**Phosphorylation sites in Streptomyces rimosus: late stationary phase versus early exponential growth arrest**

Streptomyces rimosus, the industrial oxytetracycline producer, was sampled from submerged production cultures at about 85 h (late stationary phase, with pellet fragmentation) and at about 15 h (exponential phase, during a transient growth arrest). After dimethyl labelling, phosphopeptides were enriched on titanium dioxide. Serine/threonine kinases in Streptomyces regulate cell division, development and antibiotic production.

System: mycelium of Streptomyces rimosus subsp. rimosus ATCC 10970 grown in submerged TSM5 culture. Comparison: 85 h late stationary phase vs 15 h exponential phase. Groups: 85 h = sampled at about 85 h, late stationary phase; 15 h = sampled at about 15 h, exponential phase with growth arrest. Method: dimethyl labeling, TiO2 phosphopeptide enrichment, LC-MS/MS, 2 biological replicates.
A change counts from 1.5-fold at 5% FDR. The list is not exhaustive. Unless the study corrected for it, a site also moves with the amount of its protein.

Of 96 phosphorylation sites tested, 24 were higher and 26 lower in “85 h” than in “15 h”.

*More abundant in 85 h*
- gap T211, type I glyceraldehyde-3-phosphate dehydrogenase | 43x, 2/2 agree
- CP048261.1_prot_QST83887.1_5960 T88, DNA starvation/stationary phase protection protein | 26x, 2/2 agree
- CP048261.1_prot_QST80316.1_1813 S4, Asp23/Gls24 family envelope stress response protein | 25x, 2/2 agree
- CP048261.1_prot_QST82894.1_4816 S118, TerD family protein | 16x, 2/2 agree
- tal S47, transaldolase | 11x, 2/2 agree
- folK T25, 2-amino-4-hydroxy-6-hydroxymethyldihydropteridine diphosphokinase | 11x, 2/2 agree
- CP048261.1_prot_QST83844.1_5913 S169, bifunctional riboflavin kinase/FAD synthetase | 11x, 2/2 agree
- CP048261.1_prot_QST80273.1_1765 S179, YbhB/YbcL family Raf kinase inhibitor-like protein | 9.5x, 2/2 agree
- CP048261.1_prot_QST80610.1_2151 S248, PspA/IM30 family protein | 7.8x, 2/2 agree
- tal T61, transaldolase | 7.6x, 2/2 agree
- CP048261.1_prot_QST81985.1_3762 S37, cold-shock protein | 7.6x, 2/2 agree
- CP048261.1_prot_QST84222.1_6368 T4, DUF2795 domain-containing protein | 7.4x, 2/2 agree
- CP048261.1_prot_QST81121.1_2764 T148, ribose-5-phosphate isomerase | 6.7x, 2/2 agree
- CP048261.1_prot_QST83518.1_5546 T23, F0F1 ATP synthase subunit delta | 6.3x, 2/2 agree
- CP048261.1_prot_QST83518.1_5546 T214, F0F1 ATP synthase subunit delta | 6.3x, 2/2 agree
- CP048261.1_prot_QST79077.1_363 T185, STAS domain-containing protein | 4.4x, 2/2 agree
- sucD S257, succinate--CoA ligase subunit alpha | 4.1x, 2/2 agree
- CP048261.1_prot_QST79489.1_848 S131, 3-phosphoshikimate 1-carboxyvinyltransferase | 3.7x, 2/2 agree
- CP048261.1_prot_QST81208.1_2870 S5, citrate synthase | 3.7x, 2/2 agree
- CP048261.1_prot_QST82312.1_4148 T112, DNA-binding protein | 3.3x, 2/2 agree
- CP048261.1_prot_QST81368.1_3057 S77, integration host factor | 3.3x, 2/2 agree
- CP048261.1_prot_QST81166.1_2816 T284, phosphatase | 3x, 2/2 agree
- CP048261.1_prot_QST79078.1_364 S62, STAS domain-containing protein | 2.7x, 2/2 agree
- CP048261.1_prot_QST82554.1_4428 S192 and/or Y205, class I SAM-dependent methyltransferase | 2.7x, 2/2 agree

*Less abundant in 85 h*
- CP048261.1_prot_QST82480.1_4340 S1148, PAS domain-containing protein | 8.4x, 2/2 agree
- CP048261.1_prot_QST79344.1_675 S2, aminoglycoside phosphotransferase family protein | 7.9x, 2/2 agree
- CP048261.1_prot_QST83710.1_5762 T982, HAMP domain-containing protein | 7.8x, 2/2 agree
- ftsZ T323, cell division protein FtsZ | 7.1x, 2/2 agree
- CP048261.1_prot_QST81391.1_3082 T332, FHA domain-containing protein | 7.1x, 2/2 agree
- CP048261.1_prot_QST79960.1_1400 T351, protein kinase | 6.9x, 2/2 agree
- CP048261.1_prot_QST85919.1_2953 T13, peptidase | 6x, 2/2 agree
- CP048261.1_prot_QST82483.1_4343 S64, NAD(P)H-dependent oxidoreductase | 5.7x, 2/2 agree
- CP048261.1_prot_QST84091.1_6204 S28, cell division protein SepF | 5.6x, 2/2 agree
- CP048261.1_prot_QST82936.1_4863 S307, DUF3027 domain-containing protein | 4.9x, 2/2 agree
- CP048261.1_prot_QST83297.1_5286 T24, hypothetical protein | 4.5x, 2/2 agree
- pknB T361, Stk1 family PASTA domain-containing Ser/Thr kinase | 4x, 2/2 agree
- CP048261.1_prot_QST82480.1_4340 T1050, PAS domain-containing protein | 3.8x, 2/2 agree
- CP048261.1_prot_QST82301.1_4136 T460, FtsW/RodA/SpoVE family cell cycle protein | 3.7x, 2/2 agree
- CP048261.1_prot_QST83146.1_5112 S150, phospho-sugar mutase | 3.6x, 2/2 agree
- CP048261.1_prot_QST81762.1_3507 T391, D-alanyl-D-alanine carboxypeptidase | 3.5x, 2/2 agree
- CP048261.1_prot_QST81762.1_3507 T292, D-alanyl-D-alanine carboxypeptidase | 3.3x, 2/2 agree
- CP048261.1_prot_QST83316.1_5309 T228, PDZ domain-containing protein | 3.3x, 2/2 agree
- CP048261.1_prot_QST83710.1_5762 T915, HAMP domain-containing protein | 3.3x, 2/2 agree
- CP048261.1_prot_QST85399.1_7809 T891 and/or S892, non-ribosomal peptide synthetase | 3.3x, 2/2 agree
- CP048261.1_prot_QST83710.1_5762 T1130, HAMP domain-containing protein | 3.1x, 2/2 agree
- CP048261.1_prot_QST81530.1_3242 T132, hypothetical protein | 3.1x, 2/2 agree
- rsfS S144, ribosome silencing factor | 2.9x, 2/2 agree
- sepF S206, cell division protein SepF | 2.9x, 2/2 agree
- CP048261.1_prot_QST83710.1_5762 T1232, HAMP domain-containing protein | 2.8x, 2/2 agree
- CP048261.1_prot_QST83881.1_5954 S414, DNA translocase FtsK | 2.5x, 2/2 agree

Phosphopeptides from the cell division proteins FtsZ, SepF, FtsK and FtsW/RodA, the kinase PknB and a multi-site HAMP domain protein are lower in late stationary phase. The largest increases are on GAPDH T211, the Dps-type starvation protein T88 and the Asp23/Gls24 envelope stress protein S4.